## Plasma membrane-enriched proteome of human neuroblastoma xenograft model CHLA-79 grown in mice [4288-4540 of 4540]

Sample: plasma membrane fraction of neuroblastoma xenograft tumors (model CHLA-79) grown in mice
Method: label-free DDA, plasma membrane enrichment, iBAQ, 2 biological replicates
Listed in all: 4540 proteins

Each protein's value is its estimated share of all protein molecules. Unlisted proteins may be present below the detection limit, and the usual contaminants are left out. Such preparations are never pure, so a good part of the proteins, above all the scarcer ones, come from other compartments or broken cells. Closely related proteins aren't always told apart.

Gene	Accession	Protein name	Amount (ppm)	Detected in
ZC3H18	Q86VM9	Zinc finger CCCH domain-containing protein 18	0.98	2/2
UBE4A	Q14139	Ubiquitin conjugation factor E4 A	0.98	1/2
TMEM62	Q0P6H9	Transmembrane protein 62	0.98	1/2
HELZ	P42694	Probable helicase with zinc finger domain	0.97	1/2
ZYG11B	Q9C0D3	Protein zyg-11 homolog B	0.97	2/2
LARGE1	O95461	Xylosyl- and glucuronyltransferase LARGE1	0.97	1/2
WAC	Q9BTA9	WW domain-containing adapter protein with coiled-coil	0.97	2/2
ELMO2	Q96JJ3	Engulfment and cell motility protein 2	0.97	2/2
CMTM3	Q96MX0	CKLF-like MARVEL transmembrane domain-containing protein 3	0.97	1/2
ATP7B	P35670	Copper-transporting ATPase 2	0.96	1/2
HTATSF1	O43719	17S U2 SnRNP complex component HTATSF1	0.96	2/2
CWC22	Q9HCG8	Pre-mRNA-splicing factor CWC22 homolog	0.95	2/2
KIFC1	Q9BW19	Kinesin-like protein KIFC1	0.95	2/2
TRIM3	O75382	Tripartite motif-containing protein 3	0.94	1/2
DNMT3A	Q9Y6K1	DNA (cytosine-5)-methyltransferase 3A	0.94	1/2
SORCS2	Q96PQ0	VPS10 domain-containing receptor SorCS2	0.93	1/2
THADA	Q6YHU6	tRNA (32-2'-O)-methyltransferase regulator THADA	0.93	2/2
STAB1	Q9NY15	Stabilin-1	0.93	2/2
TRPM7	Q96QT4	Transient receptor potential cation channel subfamily M member 7	0.93	1/2
BST2	Q10589	Bone marrow stromal antigen 2	0.93	1/2
ARHGAP35	Q9NRY4	Rho GTPase-activating protein 35	0.91	2/2
RTTN	Q86VV8	Rotatin	0.91	1/2
RPS6KA1	Q15418	Ribosomal protein S6 kinase alpha-1	0.91	1/2
AKT3	Q9Y243	RAC-gamma serine/threonine-protein kinase	0.9	1/2
SLC7A8	Q9UHI5	Large neutral amino acids transporter small subunit 2	0.9	1/2
WDR75	Q8IWA0	WD repeat-containing protein 75	0.9	1/2
TSFM	P43897	Elongation factor Ts, mitochondrial	0.89	1/2
NCAPG2	Q86XI2	Condensin-2 complex subunit G2	0.89	1/2
RSF1	Q96T23	Remodeling and spacing factor 1	0.89	2/2
EIF4G3	O43432	Eukaryotic translation initiation factor 4 gamma 3	0.88	2/2
ARHGAP39	Q9C0H5	Rho GTPase-activating protein 39	0.88	1/2
SACS	Q9NZJ4	Sacsin	0.88	2/2
PML	P29590	Protein PML	0.88	1/2
PPP6R2	O75170	Serine/threonine-protein phosphatase 6 regulatory subunit 2	0.88	1/2
FNBP1L	Q5T0N5	Formin-binding protein 1-like	0.88	1/2
TBC1D5	Q92609	TBC1 domain family member 5	0.87	2/2
TIAM1	Q13009	Rho guanine nucleotide exchange factor TIAM1	0.87	1/2
METAP1	P53582	Methionine aminopeptidase 1	0.87	1/2
NOMO1	Q15155	BOS complex subunit NOMO1	0.87	2/2
KCNB1	Q14721	Potassium voltage-gated channel subfamily B member 1	0.87	1/2
PANK4	Q9NVE7	4'-phosphopantetheine phosphatase	0.86	1/2
POM121C	A8CG34	Nuclear envelope pore membrane protein POM 121C	0.84	1/2
OSBPL1A	Q9BXW6	Oxysterol-binding protein-related protein 1	0.83	1/2
TNS3	Q68CZ2	Tensin-3	0.83	1/2
CACHD1	Q5VU97	VWFA and cache domain-containing protein 1	0.83	1/2
VPS51	Q9UID3	Vacuolar protein sorting-associated protein 51 homolog	0.83	1/2
ABCG2	Q9UNQ0	Broad substrate specificity ATP-binding cassette transporter ABCG2	0.83	1/2
XRN1	Q8IZH2	5'-3' exoribonuclease 1	0.82	1/2
DHX57	Q6P158	Putative ATP-dependent RNA helicase DHX57	0.82	2/2
NYAP2	Q9P242	Neuronal tyrosine-phosphorylated phosphoinositide-3-kinase adapter 2	0.82	2/2
AP4E1	Q9UPM8	AP-4 complex subunit epsilon-1	0.81	1/2
RNF213	Q63HN8	E3 ubiquitin-protein ligase RNF213	0.8	2/2
CRB2	Q5IJ48	Protein crumbs homolog 2	0.8	2/2
WAPL	Q7Z5K2	Wings apart-like protein homolog	0.8	1/2
ADAMTS9	Q9P2N4	A disintegrin and metalloproteinase with thrombospondin motifs 9	0.79	1/2
HPS6	Q86YV9	BLOC-2 complex member HPS6	0.79	1/2
OLFM3	Q96PB7	Noelin-3	0.79	1/2
GAN	Q9H2C0	Gigaxonin	0.79	2/2
R3HCC1	Q9Y3T6	R3H and coiled-coil domain-containing protein 1	0.78	1/2
OAS3	Q9Y6K5	2'-5'-oligoadenylate synthase 3	0.77	1/2
OGDH	Q02218	2-oxoglutarate dehydrogenase complex component E1	0.77	1/2
RB1	P06400	Retinoblastoma-associated protein	0.77	1/2
WDR43	Q15061	WD repeat-containing protein 43	0.77	1/2
COL14A1	Q05707	Collagen alpha-1(XIV) chain	0.77	1/2
RPAP1	Q9BWH6	RNA polymerase II-associated protein 1	0.77	1/2
TENM1	Q9UKZ4	Teneurin-1	0.77	2/2
ADCY7	P51828	Adenylate cyclase type 7	0.77	1/2
TNKS1BP1	Q9C0C2	182 kDa tankyrase-1-binding protein	0.76	2/2
SBNO1	A3KN83	Protein strawberry notch homolog 1	0.75	2/2
ANAPC1	Q9H1A4	Anaphase-promoting complex subunit 1	0.75	1/2
MTMR4	Q9NYA4	Phosphatidylinositol-3,5-bisphosphate 3-phosphatase MTMR4	0.75	1/2
PHLDB1	Q86UU1	Pleckstrin homology-like domain family B member 1	0.74	1/2
SESTD1	Q86VW0	SEC14 domain and spectrin repeat-containing protein 1	0.74	1/2
SNX19	Q92543	Sorting nexin-19	0.74	1/2
CCDC93	Q567U6	Coiled-coil domain-containing protein 93	0.73	2/2
PPP1R21	Q6ZMI0	Protein phosphatase 1 regulatory subunit 21	0.73	1/2
CXCR4	P61073	C-X-C chemokine receptor type 4	0.73	1/2
COLEC12	Q5KU26	Collectin-12	0.72	1/2
POLG2	Q9UHN1	DNA polymerase subunit gamma-2	0.71	1/2
DMXL2	Q8TDJ6	DmX-like protein 2	0.71	1/2
MAP2K3	P46734	Dual specificity mitogen-activated protein kinase kinase 3	0.7	1/2
DBT	P11182	Lipoamide acyltransferase component of branched-chain alpha-keto acid dehydrogenase complex, mitochondrial	0.7	1/2
KIF4A	O95239	Chromosome-associated kinesin KIF4A	0.7	1/2
USP24	Q9UPU5	Ubiquitin carboxyl-terminal hydrolase 24	0.7	2/2
ARAP1	Q96P48	Arf-GAP with Rho-GAP domain, ANK repeat and PH domain-containing protein 1	0.7	2/2
INTS3	Q68E01	Integrator complex subunit 3	0.7	2/2
ERCC3	P19447	General transcription and DNA repair factor IIH helicase/translocase subunit XPB	0.69	1/2
CDKN2AIP	Q9NXV6	CDKN2A-interacting protein	0.68	2/2
FAM241B	Q96D05	Protein FAM241B	0.68	1/2
RIF1	Q5UIP0	Telomere-associated protein RIF1	0.68	1/2
SLC15A4	Q8N697	Solute carrier family 15 member 4	0.68	1/2
NOL4L	Q96MY1	Nucleolar protein 4-like	0.68	2/2
ZDHHC18	Q9NUE0	Palmitoyltransferase ZDHHC18	0.68	1/2
NISCH	Q9Y2I1	Nischarin	0.68	1/2
TCEAL4	Q96EI5	Transcription elongation factor A protein-like 4	0.68	1/2
ELMO1	Q92556	Engulfment and cell motility protein 1	0.67	1/2
GCC2	Q8IWJ2	GRIP and coiled-coil domain-containing protein 2	0.67	1/2
SMARCD2	Q92925	SWI/SNF-related matrix-associated actin-dependent regulator of chromatin subfamily D member 2	0.67	1/2
UBE3A	Q05086	Ubiquitin-protein ligase E3A	0.67	1/2
ANAPC4	Q9UJX5	Anaphase-promoting complex subunit 4	0.66	1/2
TUBGCP5	Q96RT8	Gamma-tubulin complex component 5	0.65	2/2
KDM3B	Q7LBC6	Lysine-specific demethylase 3B	0.64	1/2
EXOC6B	Q9Y2D4	Exocyst complex component 6B	0.64	1/2
RPRD2	Q5VT52	Regulation of nuclear pre-mRNA domain-containing protein 2	0.63	1/2
CCAR1	Q8IX12	Cell division cycle and apoptosis regulator protein 1	0.63	1/2
TANC1	Q9C0D5	Protein TANC1	0.63	1/2
AKAP9	Q99996	A-kinase anchor protein 9	0.62	2/2
CNTN4	Q8IWV2	Contactin-4	0.62	1/2
ANKS1A	Q92625	Ankyrin repeat and SAM domain-containing protein 1A	0.61	2/2
AMOTL1	Q8IY63	Angiomotin-like protein 1	0.61	2/2
GRPEL2	Q8TAA5	GrpE protein homolog 2, mitochondrial	0.61	1/2
SRRM1	Q8IYB3	Serine/arginine repetitive matrix protein 1	0.6	1/2
XKR5	Q6UX68	XK-related protein 5	0.6	1/2
SAMD1	Q6SPF0	Sterile alpha motif domain-containing protein 1	0.59	1/2
COL6A3	P12111	Collagen alpha-3(VI) chain	0.59	1/2
WASH6P	Q9NQA3	WAS protein family homolog 6	0.59	1/2
NACC1	Q96RE7	Nucleus accumbens-associated protein 1	0.59	1/2
CEP131	Q9UPN4	Centrosomal protein of 131 kDa	0.59	1/2
DNAJB12	Q9NXW2	DnaJ homolog subfamily B member 12	0.58	1/2
ITGA2	P17301	Integrin alpha-2	0.58	1/2
FAM120A	Q9NZB2	Constitutive coactivator of PPAR-gamma-like protein 1	0.58	2/2
CASQ2	O14958	Calsequestrin-2	0.58	1/2
SEMA4G	Q9NTN9	Semaphorin-4G	0.57	2/2
PPP1R9A	Q9ULJ8	Neurabin-1	0.57	1/2
SARS2	Q9NP81	Serine--tRNA ligase, mitochondrial	0.57	1/2
TUBGCP6	Q96RT7	Gamma-tubulin complex component 6	0.57	1/2
RAPGEF6	Q8TEU7	Rap guanine nucleotide exchange factor 6	0.57	1/2
ANKRD50	Q9ULJ7	Ankyrin repeat domain-containing protein 50	0.56	1/2
DOCK9	Q9BZ29	Dedicator of cytokinesis protein 9	0.56	2/2
SETX	Q7Z333	Probable helicase senataxin	0.55	2/2
GOPC	Q9HD26	Golgi-associated PDZ and coiled-coil motif-containing protein	0.55	1/2
USP54	Q70EL1	Ubiquitin carboxyl-terminal hydrolase 54	0.54	1/2
UBR5	O95071	E3 ubiquitin-protein ligase UBR5	0.54	1/2
CPPED1	Q9BRF8	Serine/threonine-protein phosphatase CPPED1	0.54	1/2
PARD3	Q8TEW0	Partitioning defective 3 homolog	0.52	1/2
MAP7D2	Q96T17	MAP7 domain-containing protein 2	0.52	1/2
ANKRD17	O75179	Ankyrin repeat domain-containing protein 17	0.52	1/2
RB1CC1	Q8TDY2	RB1-inducible coiled-coil protein 1	0.51	1/2
SMCHD1	A6NHR9	Structural maintenance of chromosomes flexible hinge domain-containing protein 1	0.51	1/2
THUMPD1	Q9NXG2	THUMP domain-containing protein 1	0.51	1/2
DDX27	Q96GQ7	Probable ATP-dependent RNA helicase DDX27	0.5	1/2
CLUH	O75153	Clustered mitochondria protein homolog	0.49	1/2
STK10	O94804	Serine/threonine-protein kinase 10	0.49	1/2
EML5	Q05BV3	Echinoderm microtubule-associated protein-like 5	0.49	1/2
DDX24	Q9GZR7	ATP-dependent RNA helicase DDX24	0.49	2/2
APC	P25054	Adenomatous polyposis coli protein	0.49	1/2
CELSR3	Q9NYQ7	Cadherin EGF LAG seven-pass G-type receptor 3	0.48	1/2
SMC6	Q96SB8	Structural maintenance of chromosomes protein 6	0.48	1/2
ZNF638	Q14966	Zinc finger protein 638	0.48	1/2
TMF1	P82094	TATA element modulatory factor	0.47	1/2
CNTN3	Q9P232	Contactin-3	0.47	1/2
UTP20	O75691	Small subunit processome component 20 homolog	0.47	1/2
HECTD1	Q9ULT8	E3 ubiquitin-protein ligase HECTD1	0.47	1/2
INTS1	Q8N201	Integrator complex subunit 1	0.46	1/2
CLIP2	Q9UDT6	CAP-Gly domain-containing linker protein 2	0.46	2/2
KCNMA1	Q12791	Calcium-activated potassium channel subunit alpha-1	0.45	1/2
MYO9B	Q13459	Unconventional myosin-IXb	0.45	1/2
PRRC2C	Q9Y520	Protein PRRC2C	0.45	1/2
CPSF1	Q10570	Cleavage and polyadenylation specificity factor subunit 1	0.45	1/2
NAT10	Q9H0A0	RNA cytidine acetyltransferase	0.44	2/2
PSME4	Q14997	Proteasome activator complex subunit 4	0.44	1/2
CNTNAP2	Q9UHC6	Contactin-associated protein-like 2	0.44	1/2
RELCH	Q9P260	RAB11-binding protein RELCH	0.44	1/2
UTP6	Q9NYH9	U3 small nucleolar RNA-associated protein 6 homolog	0.43	1/2
ACOT8	O14734	Acyl-coenzyme A thioesterase 8	0.43	1/2
SEMA7A	O75326	Semaphorin-7A	0.42	1/2
ZDBF2	Q9HCK1	DBF4-type zinc finger-containing protein 2	0.41	1/2
MBTPS1	Q14703	Membrane-bound transcription factor site-1 protease	0.41	1/2
CDV3	Q9UKY7	Protein CDV3 homolog	0.41	1/2
ABCC3	O15438	ATP-binding cassette sub-family C member 3	0.4	1/2
MAP1A	P78559	Microtubule-associated protein 1A	0.39	1/2
SPTBN4	Q9H254	Spectrin beta chain, non-erythrocytic 4	0.39	1/2
KCNT2	Q6UVM3	Potassium channel subfamily T member 2	0.38	1/2
REM2	Q8IYK8	GTP-binding protein REM 2	0.38	1/2
PLXNC1	O60486	Plexin-C1	0.38	1/2
DHX16	O60231	Pre-mRNA-splicing factor ATP-dependent RNA helicase DHX16	0.38	1/2
BLTP1	Q2LD37	Bridge-like lipid transfer protein family member 1	0.37	2/2
RECK	O95980	Reversion-inducing cysteine-rich protein with Kazal motifs	0.37	1/2
PIK3R1	P27986	Phosphatidylinositol 3-kinase regulatory subunit alpha	0.37	1/2
SETDB1	Q15047	Histone-lysine N-methyltransferase SETDB1	0.37	1/2
GABBR2	O75899	Gamma-aminobutyric acid type B receptor subunit 2	0.36	1/2
TNIP1	Q15025	TNFAIP3-interacting protein 1	0.36	2/2
NRXN2	Q9P2S2	Neurexin-2	0.35	1/2
TRMT1	Q9NXH9	tRNA (guanine(26)-N(2))-dimethyltransferase	0.35	1/2
PEX1	O43933	Peroxisomal ATPase PEX1	0.35	1/2
TSC1	Q92574	Hamartin	0.35	1/2
EP400	Q96L91	E1A-binding protein p400	0.35	1/2
BOP1	Q14137	Ribosome biogenesis protein BOP1	0.34	1/2
LRP6	O75581	Low-density lipoprotein receptor-related protein 6	0.34	1/2
AREL1	O15033	Apoptosis-resistant E3 ubiquitin protein ligase 1	0.33	1/2
POP1	Q99575	Ribonucleases P/MRP protein subunit POP1	0.33	1/2
GPC3	P51654	Glypican-3	0.32	1/2
PC	P11498	Pyruvate carboxylase, mitochondrial	0.32	1/2
THNSL1	Q8IYQ7	Threonine synthase-like 1	0.31	1/2
VPS8	Q8N3P4	Vacuolar protein sorting-associated protein 8 homolog	0.31	1/2
SCAF8	Q9UPN6	SR-related and CTD-associated factor 8	0.31	1/2
ZSWIM8	A7E2V4	Zinc finger SWIM domain-containing protein 8	0.31	1/2
USP32	Q8NFA0	Ubiquitin carboxyl-terminal hydrolase 32	0.3	1/2
BRD3	Q15059	Bromodomain-containing protein 3	0.3	1/2
YTHDC2	Q9H6S0	3'-5' RNA helicase YTHDC2	0.3	1/2
ITPR3	Q14573	Inositol 1,4,5-trisphosphate-gated calcium channel ITPR3	0.29	1/2
CACNA1B	Q00975	Voltage-dependent N-type calcium channel subunit alpha-1B	0.29	2/2
COL3A1	P02461	Collagen alpha-1(III) chain	0.29	1/2
SYNRG	Q9UMZ2	Synergin gamma	0.29	1/2
GMDS	O60547	GDP-mannose 4,6 dehydratase	0.29	1/2
HACD2	Q6Y1H2	Very-long-chain (3R)-3-hydroxyacyl-CoA dehydratase 2	0.28	1/2
LIMA1	Q9UHB6	LIM domain and actin-binding protein 1	0.28	2/2
FAT3	Q8TDW7	Protocadherin Fat 3	0.28	1/2
PBRM1	Q86U86	Protein polybromo-1	0.28	1/2
CRYZL1	O95825	Quinone oxidoreductase-like protein 1	0.27	1/2
FBXO21	O94952	F-box only protein 21	0.27	1/2
FAM171B	Q6P995	Protein FAM171B	0.27	1/2
OGFOD1	Q8N543	Prolyl 3-hydroxylase OGFOD1	0.27	1/2
HAUS5	O94927	HAUS augmin-like complex subunit 5	0.26	1/2
DTD2	Q96FN9	D-aminoacyl-tRNA deacylase 2	0.26	1/2
UCKL1	Q9NWZ5	Uridine-cytidine kinase-like 1	0.25	1/2
WIZ	O95785	Protein Wiz	0.25	2/2
CHTF18	Q8WVB6	Chromosome transmission fidelity protein 18 homolog	0.24	1/2
OSBPL9	Q96SU4	Oxysterol-binding protein-related protein 9	0.24	1/2
FOCAD	Q5VW36	Focadhesin	0.24	1/2
NUP153	P49790	Nuclear pore complex protein Nup153	0.23	1/2
KIF13B	Q9NQT8	Kinesin-like protein KIF13B	0.23	1/2
IFT140	Q96RY7	Intraflagellar transport protein 140 homolog	0.22	1/2
C17orf75	Q9HAS0	Protein Njmu-R1	0.21	1/2
LRRN1	Q6UXK5	Leucine-rich repeat neuronal protein 1	0.2	1/2
ARHGEF12	Q9NZN5	Rho guanine nucleotide exchange factor 12	0.19	1/2
NCAPD3	P42695	Condensin-2 complex subunit D3	0.19	1/2
CRACD	Q6ZU35	Capping protein-inhibiting regulator of actin dynamics	0.19	2/2
IWS1	Q96ST2	Protein IWS1 homolog	0.19	1/2
IRF2BP2	Q7Z5L9	Interferon regulatory factor 2-binding protein 2	0.19	1/2
WDFY3	Q8IZQ1	WD repeat and FYVE domain-containing protein 3	0.19	1/2
LAMA5	O15230	Laminin subunit alpha-5	0.17	2/2
RBBP5	Q15291	Retinoblastoma-binding protein 5	0.17	1/2
KIF16B	Q96L93	Kinesin-like protein KIF16B	0.16	1/2
ITPR2	Q14571	Inositol 1,4,5-trisphosphate-gated calcium channel ITPR2	0.16	1/2
RLIG1	Q8N999	RNA ligase 1	0.16	1/2
SRRM2	Q9UQ35	Serine/arginine repetitive matrix protein 2	0.15	1/2
PKP1	Q13835	Plakophilin-1	0.15	1/2
DDX51	Q8N8A6	ATP-dependent RNA helicase DDX51	0.15	1/2
DOCK4	Q8N1I0	Dedicator of cytokinesis protein 4	0.15	1/2
DICER1	Q9UPY3	Endoribonuclease Dicer	0.14	1/2
ZFR	Q96KR1	Zinc finger RNA-binding protein	0.14	1/2
PDE4DIP	Q5VU43	Myomegalin	0.12	1/2
EML4	Q9HC35	Echinoderm microtubule-associated protein-like 4	0.11	1/2
GPRASP1	Q5JY77	G-protein coupled receptor-associated sorting protein 1	0.1	1/2
THRAP3	Q9Y2W1	Thyroid hormone receptor-associated protein 3	0.093	1/2
PIKFYVE	Q9Y2I7	1-phosphatidylinositol 3-phosphate 5-kinase	0.088	1/2
PRRC2B	Q5JSZ5	Protein PRRC2B	0.074	1/2
WNK2	Q9Y3S1	Serine/threonine-protein kinase WNK2	0.06	1/2
PNN	Q9H307	Pinin	0.059	1/2
DYNC2H1	Q8NCM8	Cytoplasmic dynein 2 heavy chain 1	0.054	1/2
SEMA4D	Q92854	Semaphorin-4D	0.048	1/2
DHX29	Q7Z478	ATP-dependent RNA helicase DHX29	0.043	1/2